PA0449, HotDog ACOT-type domain-containing protein in Pseudomonas aeruginosa [Q9I669]

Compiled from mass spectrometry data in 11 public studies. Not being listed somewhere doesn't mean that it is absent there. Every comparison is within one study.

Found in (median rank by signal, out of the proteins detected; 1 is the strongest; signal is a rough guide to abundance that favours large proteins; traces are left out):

cultured cells (Pseudomonas aeruginosa with Pseudomonas phage WCHPA-P1) | #390 of 3400 (1 study)
cultured cells | #660 of 3100 (8 studies, middle half 580 to 790)
cultured cells (Pseudomonas aeruginosa with Pseudomonas phage phiKZ) | #660 of 3000 (2 studies, 350 to 970)
intracellular in epithelial cells (Pseudomonas aeruginosa with Homo sapiens) | #930 of 4200 (1 study)

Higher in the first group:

Pseudomonas aeruginosa clinical isolate LESB58 grown in cation-adjusted Mueller-Hinton broth | hydrogen peroxide (2 h) vs untreated 2 h control | 6.3-fold (n=4)
Pseudomonas aeruginosa clinical isolate LESlike1 grown in cation-adjusted Mueller-Hinton broth | hydrogen peroxide (2 h) vs untreated 2 h control | 2.9-fold (n=4)
Pseudomonas aeruginosa cultured in LB medium to early stationary phase | oxaborole-resistant mutant 5 vs wild type | 1.5-fold (n=4)

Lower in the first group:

Pseudomonas aeruginosa clinical isolate LESB58 grown in cation-adjusted Mueller-Hinton broth | carbenicillin (4 h) vs untreated 4 h control | 2.5-fold (n=4)